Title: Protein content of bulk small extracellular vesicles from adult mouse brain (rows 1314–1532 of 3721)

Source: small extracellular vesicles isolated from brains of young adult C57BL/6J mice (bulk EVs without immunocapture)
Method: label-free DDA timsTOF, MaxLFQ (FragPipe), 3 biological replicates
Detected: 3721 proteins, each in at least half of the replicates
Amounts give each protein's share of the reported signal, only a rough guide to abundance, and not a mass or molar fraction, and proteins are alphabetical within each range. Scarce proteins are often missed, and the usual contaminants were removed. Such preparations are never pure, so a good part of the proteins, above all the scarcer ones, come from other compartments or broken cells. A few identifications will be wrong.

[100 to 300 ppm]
Abcg2 – Broad substrate specificity ATP-binding cassette transporter ABCG2
Acaa1a – 3-ketoacyl-CoA thiolase A, peroxisomal
Actr10 – Actin-related protein 10
Acyp1 – Acylphosphatase-1
Adcy1 – Adenylate cyclase type 1
Add3 – Gamma-adducin
Adgrl1 – Adhesion G protein-coupled receptor L1
Adgrl2 – Adhesion G protein-coupled receptor L2
Agpat4 – 1-acyl-sn-glycerol-3-phosphate acyltransferase delta
Ak2 – Adenylate kinase 2, mitochondrial
Alcam – CD166 antigen
Anks1b – Ankyrin repeat and sterile alpha motif domain-containing protein 1B
Ap1m1 – AP-1 complex subunit mu-1
Arf4 – ADP-ribosylation factor 4
Arfgef1 – Brefeldin A-inhibited guanine nucleotide-exchange protein 1
Arsa – Arylsulfatase A
Asph – Aspartyl/asparaginyl beta-hydroxylase
Atcay – Caytaxin
Atp5pb – ATP synthase peripheral stalk subunit b, mitochondrial
Atp5po – ATP synthase peripheral stalk subunit OSCP, mitochondrial
B2m – Beta-2-microglobulin
Baiap2 – BAR/IMD domain-containing adapter protein 2
Bcan – Brevican core protein
Bco2 – Carotenoid-cleaving dioxygenase, mitochondrial
Bdh1 – D-beta-hydroxybutyrate dehydrogenase, mitochondrial
Bpnt2 – Golgi-resident adenosine 3',5'-bisphosphate 3'-phosphatase
Bscl2 – Seipin
Camk2d – Calcium/calmodulin-dependent protein kinase type II subunit delta
Cav1 – Caveolin-1
Ccdc92 – Coiled-coil domain-containing protein 92
Chp1 – Calcineurin B homologous protein 1
Clcc1 – Chloride channel CLIC-like protein 1
Cldnd1 – Claudin domain-containing protein 1
Clec2l – C-type lectin domain family 2 member L
Clmn – Calmin
Clstn3 – Calsyntenin-3
Cmtm4 – CKLF-like MARVEL transmembrane domain-containing protein 4
Cndp2 – Cytosolic non-specific dipeptidase
Cnnm2 – Metal transporter CNNM2
Cnpy3 – Protein canopy homolog 3
Copa – Coatomer subunit alpha
Cops8 – COP9 signalosome complex subunit 8
Coro1c – Coronin-1C
Cpne3 – Copine-3
Cpt1c – Palmitoyl thioesterase CPT1C
Creg2 – Protein CREG2
Ctps1 – CTP synthase 1
Ctss – Cathepsin S
Cuta – Protein CutA
Dars1 – Aspartate--tRNA ligase, cytoplasmic
Dbh – Dopamine beta-hydroxylase
Dctn1 – Dynactin subunit 1
Dkc1 – H/ACA ribonucleoprotein complex subunit DKC1
Dlg2 – Disks large homolog 2
Dnajb14 – DnaJ homolog subfamily B member 14
Dpp4 – Dipeptidyl peptidase 4
Efr3b – Protein EFR3 homolog B
Emc10 – ER membrane protein complex subunit 10
Emc2 – ER membrane protein complex subunit 2
Epha5 – Ephrin type-A receptor 5
Eprs1 – Bifunctional glutamate/proline--tRNA ligase
Epx – Eosinophil peroxidase
Ezr – Ezrin
Fam20b – Glycosaminoglycan xylosylkinase
Fcer1g – High affinity immunoglobulin epsilon receptor subunit gamma
Fech – Ferrochelatase, mitochondrial
Fermt2 – Fermitin family homolog 2
Fmnl2 – Formin-like protein 2
Gabra5 – Gamma-aminobutyric acid receptor subunit alpha-5
Gas7 – Growth arrest-specific protein 7
Gba2 – Non-lysosomal glucosylceramidase
Gdpd5 – Glycerophosphodiester phosphodiesterase domain-containing protein 5
Glod4 – Glyoxalase domain-containing protein 4
Gmds – GDP-mannose 4,6 dehydratase
Gmpr – GMP reductase 1
Gnpda2 – Glucosamine-6-phosphate deaminase 2
Golga7 – Golgin subfamily A member 7
Gpc1 – Glypican-1
Gpr158 – Metabotropic glycine receptor
Grm7 – Metabotropic glutamate receptor 7
Gsk3b – Glycogen synthase kinase-3 beta
Gsta4 – Glutathione S-transferase A4
Gsto1 – Glutathione S-transferase omega-1
H1-0 – Histone H1.0
H1-4 – Histone H1.4
Hadhb – Trifunctional enzyme subunit beta, mitochondrial
Hars1 – Histidine--tRNA ligase, cytoplasmic
Hint3 – Adenosine 5'-monophosphoramidase HINT3
Hmgcs1 – Hydroxymethylglutaryl-CoA synthase, cytoplasmic
Hspa13 – Heat shock 70 kDa protein 13
Iglon5 – IgLON family member 5
Il12rb2 – Interleukin-12 receptor subunit beta-2
Impact – Protein IMPACT
Iqsec1 – IQ motif and SEC7 domain-containing protein 1
Itga6 – Integrin alpha-6
Kcnj10 – ATP-sensitive inward rectifier potassium channel 10
Kctd4 – BTB/POZ domain-containing protein KCTD4
Kiaa0319l – Dyslexia-associated protein KIAA0319-like protein
Kif1a – Kinesin-like protein KIF1A
Kpnb1 – Importin subunit beta-1
Lpar1 – Lysophosphatidic acid receptor 1
Lrp11 – Low-density lipoprotein receptor-related protein 11
Lrpap1 – Alpha-2-macroglobulin receptor-associated protein
Lyn – Tyrosine-protein kinase Lyn
Mag – Myelin-associated glycoprotein
Man2a1 – Alpha-mannosidase 2
Man2c1 – Alpha-mannosidase 2C1
Map4k4 – Mitogen-activated protein kinase kinase kinase kinase 4
Mapre1 – Microtubule-associated protein RP/EB family member 1
Marchf5 – E3 ubiquitin-protein ligase MARCHF5
Mrpl39 – Large ribosomal subunit protein mL39
Msmo1 – Methylsterol monooxygenase 1
Mtatp8 – ATP synthase F(0) complex subunit 8
Myh14 – Myosin-14
Myl4 – Myosin light chain 4
Naca – Nascent polypeptide-associated complex subunit alpha, muscle-specific form
Ndrg4 – Protein NDRG4
Ndufa4 – Cytochrome c oxidase subunit NDUFA4
Ndufb8 – NADH dehydrogenase [ubiquinone] 1 beta subcomplex subunit 8, mitochondrial
Nedd4 – E3 ubiquitin-protein ligase NEDD4
Nipa1 – Magnesium transporter NIPA1
Nomo1 – BOS complex subunit NOMO1
Npc2 – NPC intracellular cholesterol transporter 2
Nptx2 – Neuronal pentraxin-2
Nrxn3 – Neurexin-3
Ola1 – Obg-like ATPase 1
Omg – Oligodendrocyte-myelin glycoprotein
Pabpc1 – Polyadenylate-binding protein 1
Pacs1 – Phosphofurin acidic cluster sorting protein 1
Padi2 – Protein-arginine deiminase type-2
Pak2 – Serine/threonine-protein kinase PAK 2
Palm – Paralemmin-1
Park7 – Parkinson disease protein 7 homolog
Pcsk1 – Neuroendocrine convertase 1
Pef1 – Peflin
Pex11b – Peroxisomal membrane protein 11B
Phactr1 – Phosphatase and actin regulator 1
Phgdh – D-3-phosphoglycerate dehydrogenase
Picalm – Phosphatidylinositol-binding clathrin assembly protein
Pigk – GPI-anchor transamidase
Pigu – GPI-anchor transamidase component PIGU
Pip4p1 – Type 1 phosphatidylinositol 4,5-bisphosphate 4-phosphatase
Pip4p2 – Type 2 phosphatidylinositol 4,5-bisphosphate 4-phosphatase
Plch2 – 1-phosphatidylinositol 4,5-bisphosphate phosphodiesterase eta-2
Plp2 – Proteolipid protein 2
Pls3 – Plastin-3
Ppm1a – Protein phosphatase 1A
Ppp2r5b – Serine/threonine-protein phosphatase 2A 56 kDa regulatory subunit beta isoform
Ppp3r1 – Calcineurin subunit B type 1
Ppp5c – Serine/threonine-protein phosphatase 5
Preb – Guanine nucleotide-exchange factor SEC12
Prep – Prolyl endopeptidase
Prex2 – Phosphatidylinositol 3,4,5-trisphosphate-dependent Rac exchanger 2 protein
Prkce – Protein kinase C epsilon type
Prmt8 – Protein arginine N-methyltransferase 8
Psmc3 – 26S proteasome regulatory subunit 6A
Psmd2 – 26S proteasome non-ATPase regulatory subunit 2
Psmd8 – 26S proteasome non-ATPase regulatory subunit 8
Q9CYS6 – Uncharacterized protein C2orf72 homolog
Rab31 – Ras-related protein Rab-31
Rab39b – Ras-related protein Rab-39B
Rabac1 – Prenylated Rab acceptor protein 1
Rcn1 – Reticulocalbin-1
Rgs6 – Regulator of G-protein signaling 6
Rhoc – Rho-related GTP-binding protein RhoC
Rnh1 – Ribonuclease inhibitor
Rock2 – Rho-associated protein kinase 2
Rragc – Ras-related GTP-binding protein C
Rras – Ras-related protein R-Ras
Ruvbl2 – RuvB-like 2
Scamp1 – Secretory carrier-associated membrane protein 1
Scg3 – Secretogranin-3
Scrn1 – Secernin-1
Selenof – Selenoprotein F
Septin6 – Septin-6
Serinc5 – Serine incorporator 5
Sf3b1 – Splicing factor 3B subunit 1
Sh3bgrl3 – SH3 domain-binding glutamic acid-rich-like protein 3
Skp1 – S-phase kinase-associated protein 1
Slc22a6 – Solute carrier family 22 member 6
Slc24a3 – Sodium/potassium/calcium exchanger 3
Slc25a12 – Electrogenic aspartate/glutamate antiporter SLC25A12, mitochondrial
Slc27a4 – Long-chain fatty acid transport protein 4
Slc36a4 – Neutral amino acid uniporter 4
Slc38a2 – Sodium-coupled neutral amino acid symporter 2
Slc6a13 – Sodium- and chloride-dependent GABA transporter 2
Slc6a15 – Sodium-dependent neutral amino acid transporter B(0)AT2
Slc7a8 – Large neutral amino acids transporter small subunit 2
Slc9a1 – Sodium/hydrogen exchanger 1
Slitrk4 – SLIT and NTRK-like protein 4
Snx27 – Sorting nexin-27
Snx6 – Sorting nexin-6
Spock1 – Testican-1
Srpra – Signal recognition particle receptor subunit alpha
Srprb – Signal recognition particle receptor subunit beta
Stt3b – Dolichyl-diphosphooligosaccharide--protein glycosyltransferase subunit STT3B
Syt3 – Synaptotagmin-3
Syt6 – Synaptotagmin-6
Tbc1d10b – TBC1 domain family member 10B
Tceal3 – Transcription elongation factor A protein-like 3
Tgoln1 – Trans-Golgi network integral membrane protein 1
Tm9sf3 – Transmembrane 9 superfamily member 3
Tmem119 – Transmembrane protein 119
Tmem245 – Transmembrane protein 245
Tmem87a – Transmembrane protein 87A
Tnik – Traf2 and NCK-interacting protein kinase
Tom1l2 – TOM1-like protein 2
Tpt1 – Translationally-controlled tumor protein
Tspan3 – Tetraspanin-3
Ttpal – Alpha-tocopherol transfer protein-like
Uba5 – Ubiquitin-like modifier-activating enzyme 5
Uba6 – Ubiquitin-like modifier-activating enzyme 6
Uqcr10 – Cytochrome b-c1 complex subunit 9
Usp14 – Ubiquitin carboxyl-terminal hydrolase 14
Usp46 – Ubiquitin carboxyl-terminal hydrolase 46
Vstm2a – V-set and transmembrane domain-containing protein 2A
Wars1 – Tryptophan--tRNA ligase, cytoplasmic
Wbp2 – WW domain-binding protein 2
Wdr48 – WD repeat-containing protein 48